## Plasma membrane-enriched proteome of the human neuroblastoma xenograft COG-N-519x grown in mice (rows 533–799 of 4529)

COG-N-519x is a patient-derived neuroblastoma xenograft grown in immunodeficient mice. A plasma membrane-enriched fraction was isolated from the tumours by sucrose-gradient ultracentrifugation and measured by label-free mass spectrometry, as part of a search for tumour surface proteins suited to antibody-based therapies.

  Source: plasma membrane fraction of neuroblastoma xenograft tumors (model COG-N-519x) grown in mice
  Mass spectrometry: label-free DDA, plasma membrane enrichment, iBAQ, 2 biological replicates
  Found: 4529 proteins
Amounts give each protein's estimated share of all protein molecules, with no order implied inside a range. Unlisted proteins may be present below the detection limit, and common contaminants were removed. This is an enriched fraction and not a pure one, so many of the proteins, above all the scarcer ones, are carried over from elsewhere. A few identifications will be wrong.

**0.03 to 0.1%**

| Symbol | Protein name |
| --- | --- |
| AHCY | Adenosylhomocysteinase |
| ARL6IP5 | PRA1 family protein 3 |
| ATP6V0D1 | V-type proton ATPase subunit d 1 |
| ATP6V1H | V-type proton ATPase subunit H |
| CD47 | Leukocyte surface antigen CD47 |
| CDK6 | Cyclin-dependent kinase 6 |
| COX6A1 | Cytochrome c oxidase subunit 6A1, mitochondrial |
| CSE1L | Exportin-2 |
| CTNNA2 | Catenin alpha-2 |
| CYGB | Cytoglobin |
| DCTN2 | Dynactin subunit 2 |
| DNAJC19 | Mitochondrial import inner membrane translocase subunit TIM14 |
| EEF1A2 | Elongation factor 1-alpha 2 |
| EEF1D | Elongation factor 1-delta |
| ELMOD2 | ELMO domain-containing protein 2 |
| GLG1 | Golgi apparatus protein 1 |
| H1-10 | Histone H1.10 |
| HNRNPH1 | Heterogeneous nuclear ribonucleoprotein H |
| NDUFA11 | NADH dehydrogenase [ubiquinone] 1 alpha subcomplex subunit 11 |
| NDUFA4 | Cytochrome c oxidase subunit NDUFA4 |
| NSF | Vesicle-fusing ATPase |
| NUP62 | Nuclear pore glycoprotein p62 |
| PFDN4 | Prefoldin subunit 4 |
| PRDX6 | Peroxiredoxin-6 |
| PREB | Guanine nucleotide-exchange factor SEC12 |
| PSMD7 | 26S proteasome non-ATPase regulatory subunit 7 |
| RHOT2 | Mitochondrial Rho GTPase 2 |
| S100A11 | Protein S100-A11 |
| SDF2L1 | Stromal cell-derived factor 2-like protein 1 |
| SEPTIN7 | Septin-7 |
| SLC39A10 | Zinc transporter ZIP10 |
| STT3A | Dolichyl-diphosphooligosaccharide--protein glycosyltransferase subunit STT3A |
| STX12 | Syntaxin-12 |
| TAGLN2 | Transgelin-2 |
| TM9SF4 | Transmembrane 9 superfamily member 4 |
| TMED7 | Transmembrane emp24 domain-containing protein 7 |
| TXNDC5 | Thioredoxin domain-containing protein 5 |
| VTA1 | Vacuolar protein sorting-associated protein VTA1 homolog |

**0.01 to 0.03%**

| Gene name | Protein |
| --- | --- |
| ABCB1 | ATP-dependent translocase ABCB1 |
| ABCC1 | Multidrug resistance-associated protein 1 |
| ABHD17B | Alpha/beta hydrolase domain-containing protein 17B |
| ACTR3 | Actin-related protein 3 |
| ADH5 | Alcohol dehydrogenase class-3 |
| AKR1B1 | Aldo-keto reductase family 1 member B1 |
| ALDOC | Fructose-bisphosphate aldolase C |
| ANO6 | Anoctamin-6 |
| ANXA2 | Annexin A2 |
| AP2A2 | AP-2 complex subunit alpha-2 |
| AP2B1 | AP-2 complex subunit beta |
| APH1A | Gamma-secretase subunit APH-1A |
| APMAP | Adipocyte plasma membrane-associated protein |
| APOO | MICOS complex subunit MIC26 |
| ARF5 | ADP-ribosylation factor 5 |
| ARF6 | ADP-ribosylation factor 6 |
| ARVCF | Splicing regulator ARVCF |
| ATAD1 | Outer mitochondrial transmembrane helix translocase |
| ATL1 | Atlastin-1 |
| ATP11C | Phospholipid-transporting ATPase IG |
| ATP13A1 | Endoplasmic reticulum transmembrane helix translocase |
| ATXN10 | Ataxin-10 |
| BAG6 | Large proline-rich protein BAG6 |
| BCL2L13 | Bcl-2-like protein 13 |
| CACNA2D1 | Voltage-dependent calcium channel subunit alpha-2/delta-1 |
| CAND1 | Cullin-associated NEDD8-dissociated protein 1 |
| CARHSP1 | Calcium-regulated heat-stable protein 1 |
| CAVIN1 | Caveolae-associated protein 1 |
| CBX3 | Chromobox protein homolog 3 |
| CCT4 | T-complex protein 1 subunit delta |
| CDC42 | Cell division control protein 42 homolog |
| CDK1 | Cyclin-dependent kinase 1 |
| CFL2 | Cofilin-2 |
| CHMP6 | Charged multivesicular body protein 6 |
| CHORDC1 | Cysteine and histidine-rich domain-containing protein 1 |
| CKMT1A | Creatine kinase U-type, mitochondrial |
| CLIC1 | Chloride intracellular channel protein 1 |
| CNBP | CCHC-type zinc finger nucleic acid binding protein |
| CNPY3 | Protein canopy homolog 3 |
| COA3 | Cytochrome c oxidase assembly factor 3 homolog, mitochondrial |
| COPB1 | Coatomer subunit beta |
| COPE | Coatomer subunit epsilon |
| COPS6 | COP9 signalosome complex subunit 6 |
| COX6B1 | Cytochrome c oxidase subunit 6B1 |
| CPD | Carboxypeptidase D |
| CSNK2A1/CSNK2A3 | Casein kinase II subunit alpha |
| CTSC | Dipeptidyl peptidase 1 |
| CUTA | Protein CutA |
| CYP51A1 | Lanosterol 14-alpha demethylase |
| DBN1 | Drebrin |
| DCTPP1 | dCTP pyrophosphatase 1 |
| DDRGK1 | DDRGK domain-containing protein 1 |
| DDX5 | Probable ATP-dependent RNA helicase DDX5 |
| DDX6 | Probable ATP-dependent RNA helicase DDX6 |
| DERL2 | Derlin-2 |
| DIABLO | Diablo IAP-binding mitochondrial protein |
| DNM1L | Dynamin-1-like protein |
| DYNLL2 | Dynein light chain 2, cytoplasmic |
| DYNLRB1 | Dynein light chain roadblock-type 1 |
| EIF1 | Eukaryotic translation initiation factor 1 |
| EIF2S3 | Eukaryotic translation initiation factor 2 subunit 3 |
| EIF3B | Eukaryotic translation initiation factor 3 subunit B |
| EIF3I | Eukaryotic translation initiation factor 3 subunit I |
| EIF3M | Eukaryotic translation initiation factor 3 subunit M |
| EIF6 | Eukaryotic translation initiation factor 6 |
| EMC7 | Endoplasmic reticulum membrane protein complex subunit 7 |
| EPB41L3 | Band 4.1-like protein 3 |
| ERLIN2 | Erlin-2 |
| ERO1A | ERO1-like protein alpha |
| ERP29 | Endoplasmic reticulum resident protein 29 |
| ESYT1 | Extended synaptotagmin-1 |
| FADS1 | Acyl-CoA (8-3)-desaturase |
| FAM162B | Protein FAM162B |
| FEN1 | Flap endonuclease 1 |
| GALNT2 | Polypeptide N-acetylgalactosaminyltransferase 2 |
| GDI1 | Rab GDP dissociation inhibitor alpha |
| GFRA3 | GDNF family receptor alpha-3 |
| GLO1 | Lactoylglutathione lyase |
| GLUL | Glutamine synthetase |
| GNAI1 | Guanine nucleotide-binding protein G(i) subunit alpha-1 |
| GOLGA7 | Golgin subfamily A member 7 |
| GOLIM4 | Golgi integral membrane protein 4 |
| GOSR2 | Golgi SNAP receptor complex member 2 |
| HADHA | Trifunctional enzyme subunit alpha, mitochondrial |
| HBD | Hemoglobin subunit delta |
| HCCS | Holocytochrome c-type synthase |
| HDGF | Hepatoma-derived growth factor |
| HINT1 | Adenosine 5'-monophosphoramidase HINT1 |
| HM13 | Signal peptide peptidase |
| HMGA1 | High mobility group protein HMG-I/HMG-Y |
| HNRNPA3 | Heterogeneous nuclear ribonucleoprotein A3 |
| HNRNPL | Heterogeneous nuclear ribonucleoprotein L |
| HPRT1 | Hypoxanthine-guanine phosphoribosyltransferase |
| HSD17B10 | 3-hydroxyacyl-CoA dehydrogenase type-2 |
| HSPA6/HSPA7 | Heat shock 70 kDa protein 6 |
| HSPA9 | Stress-70 protein, mitochondrial |
| HSPE1 | 10 kDa heat shock protein, mitochondrial |
| HSPH1 | Heat shock protein 105 kDa |
| ILF2 | Interleukin enhancer-binding factor 2 |
| ILF3 | Interleukin enhancer-binding factor 3 |
| IPO7 | Importin-7 |
| JUP | Junction plakoglobin |
| LAMTOR2 | Ragulator complex protein LAMTOR2 |
| LIN7A | Protein lin-7 homolog A |
| LNPK | Endoplasmic reticulum junction formation protein lunapark |
| LSS | Lanosterol synthase |
| MACROH2A1 | Core histone macro-H2A.1 |
| MAOA | Amine oxidase [flavin-containing] A |
| MAPRE1 | Microtubule-associated protein RP/EB family member 1 |
| MDH1 | Malate dehydrogenase, cytoplasmic |
| MFSD9 | Major facilitator superfamily domain-containing protein 9 |
| MICOS13 | MICOS complex subunit MIC13 |
| MIX23 | Protein MIX23 |
| MKLN1 | Muskelin |
| MMGT1 | ER membrane protein complex subunit 5 |
| MPZL1 | Myelin protein zero-like protein 1 |
| MT-CO2 | Cytochrome c oxidase subunit 2 |
| MT-ND5 | NADH-ubiquinone oxidoreductase chain 5 |
| MTDH | Protein LYRIC |
| MYADM | Myeloid-associated differentiation marker |
| MYL6B | Myosin light chain 6B |
| NCLN | BOS complex subunit NCLN |
| NDRG3 | Protein NDRG3 |
| NDUFA12 | NADH dehydrogenase [ubiquinone] 1 alpha subcomplex subunit 12 |
| NDUFA7 | NADH dehydrogenase [ubiquinone] 1 alpha subcomplex subunit 7 |
| NDUFA9 | NADH dehydrogenase [ubiquinone] 1 alpha subcomplex subunit 9, mitochondrial |
| NDUFAF3 | NADH dehydrogenase [ubiquinone] 1 alpha subcomplex assembly factor 3 |
| NDUFB8 | NADH dehydrogenase [ubiquinone] 1 beta subcomplex subunit 8, mitochondrial |
| NDUFS5 | NADH dehydrogenase [ubiquinone] iron-sulfur protein 5 |
| NDUFS6 | NADH dehydrogenase [ubiquinone] iron-sulfur protein 6, mitochondrial |
| NEDD8 | Ubiquitin-like protein NEDD8 |
| NIPSNAP1 | Protein NipSnap homolog 1 |
| NME2 | Nucleoside diphosphate kinase B |
| NNT | NAD(P) transhydrogenase, mitochondrial |
| NRP2 | Neuropilin-2 |
| NSDHL | Sterol-4-alpha-carboxylate 3-dehydrogenase, decarboxylating |
| OCIAD1 | OCIA domain-containing protein 1 |
| PA2G4 | Proliferation-associated protein 2G4 |
| PAK2 | Serine/threonine-protein kinase PAK 2 |
| PARP1 | Poly [ADP-ribose] polymerase 1 |
| PCBP2 | Poly(rC)-binding protein 2 |
| PCSK1N | ProSAAS |
| PDAP1 | 28 kDa heat- and acid-stable phosphoprotein |
| PIP4P1 | Type 1 phosphatidylinositol 4,5-bisphosphate 4-phosphatase |
| PITPNB | Phosphatidylinositol transfer protein beta isoform |
| PLXNB2 | Plexin-B2 |
| POLR2H | DNA-directed RNA polymerases I, II, and III subunit RPABC3 |
| PPP1CB | Serine/threonine-protein phosphatase PP1-beta catalytic subunit |
| PPP2CA | Serine/threonine-protein phosphatase 2A catalytic subunit alpha isoform |
| PRDX3 | Thioredoxin-dependent peroxide reductase, mitochondrial |
| PSAT1 | Phosphoserine aminotransferase |
| PSMA6 | Proteasome subunit alpha type-6 |
| PSMB4 | Proteasome subunit beta type-4 |
| PTK7 | Inactive tyrosine-protein kinase 7 |
| PTPN1 | Tyrosine-protein phosphatase non-receptor type 1 |
| PYCR1 | Pyrroline-5-carboxylate reductase 1, mitochondrial |
| RAB1B | Ras-related protein Rab-1B |
| RAB21 | Ras-related protein Rab-21 |
| RAB2B | Ras-related protein Rab-2B |
| RAB5B | Ras-related protein Rab-5B |
| RAD23B | UV excision repair protein RAD23 homolog B |
| RALB | Ras-related protein Ral-B |
| RBBP4 | Histone-binding protein RBBP4 |
| RDH11 | Retinol dehydrogenase 11 |
| RER1 | Protein RER1 |
| RHEB | GTP-binding protein Rheb |
| RHOT1 | Mitochondrial Rho GTPase 1 |
| RPL26 | Large ribosomal subunit protein uL24 |
| RPL34 | Large ribosomal subunit protein eL34 |
| RPS11 | Small ribosomal subunit protein uS17 |
| RPS17 | Small ribosomal subunit protein eS17 |
| RPS3A | Small ribosomal subunit protein eS1 |
| RPS7 | Small ribosomal subunit protein eS7 |
| RPS9 | Small ribosomal subunit protein uS4 |
| RRM1 | Ribonucleoside-diphosphate reductase large subunit |
| RTL1 | Retrotransposon-like protein 1 |
| RTN3 | Reticulon-3 |
| SACM1L | Phosphatidylinositol-3-phosphatase SAC1 |
| SARS1 | Serine--tRNA ligase, cytoplasmic |
| SCAMP4 | Secretory carrier-associated membrane protein 4 |
| SCG3 | Secretogranin-3 |
| SDHB | Succinate dehydrogenase [ubiquinone] iron-sulfur subunit, mitochondrial |
| SDHC | Succinate dehydrogenase cytochrome b560 subunit, mitochondrial |
| SEC11C | Signal peptidase complex catalytic subunit SEC11C |
| SEC61A1 | Protein transport protein Sec61 subunit alpha isoform 1 |
| SELENOF | Selenoprotein F |
| SEPTIN11 | Septin-11 |
| SEPTIN6 | Septin-6 |
| SEPTIN9 | Septin-9 |
| SERBP1 | SERPINE1 mRNA-binding protein 1 |
| SFPQ | Splicing factor, proline- and glutamine-rich |
| SLC10A4 | Sodium/bile acid cotransporter 4 |
| SLC39A9 | Zinc transporter ZIP9 |
| SNAP23 | Synaptosomal-associated protein 23 |
| SNX3 | Sorting nexin-3 |
| SPNS1 | Protein spinster homolog 1 |
| SPTB | Spectrin beta chain, erythrocytic |
| SRSF1 | Serine/arginine-rich splicing factor 1 |
| SSR1 | Translocon-associated protein subunit alpha |
| STIP1 | Stress-induced-phosphoprotein 1 |
| STMN2 | Stathmin-2 |
| STOM | Stomatin |
| STX16 | Syntaxin-16 |
| STX2 | Syntaxin-2 |
| SVIP | Small VCP/p97-interacting protein |
| TFRC | Transferrin receptor protein 1 |
| TIMM17B | Mitochondrial import inner membrane translocase subunit Tim17-B |
| TIMM8A | Mitochondrial import inner membrane translocase subunit Tim8 A |
| TIMM8B | Mitochondrial import inner membrane translocase subunit Tim8 B |
| TLN1 | Talin-1 |
| TMED5 | Transmembrane emp24 domain-containing protein 5 |
| TMEM258 | Dolichyl-diphosphooligosaccharide--protein glycosyltransferase subunit TMEM258 |
| TMEM97 | Sigma intracellular receptor 2 |
| TPD52L2 | Tumor protein D54 |
| TPT1 | Translationally-controlled tumor protein |
| TSN | Translin |
| TUFM | Elongation factor Tu, mitochondrial |
| UBA1 | Ubiquitin-like modifier-activating enzyme 1 |
| UBE2I | SUMO-conjugating enzyme UBC9 |
| UBE2K | Ubiquitin-conjugating enzyme E2 K |
| UBE2L3/UBE2L5 | Ubiquitin-conjugating enzyme E2 L3 |
| UBQLN1 | Ubiquilin-1 |
| UBXN4 | UBX domain-containing protein 4 |
| UFM1 | Ubiquitin-fold modifier 1 |
| UQCC2 | Ubiquinol-cytochrome c reductase complex assembly factor 2 |
| VTI1B | Vesicle transport through interaction with t-SNAREs homolog 1B |
| XPO1 | Exportin-1 |
| ZC3HAV1L | Zinc finger CCCH-type antiviral protein 1-like |
| ZMPSTE24 | CAAX prenyl protease 1 homolog |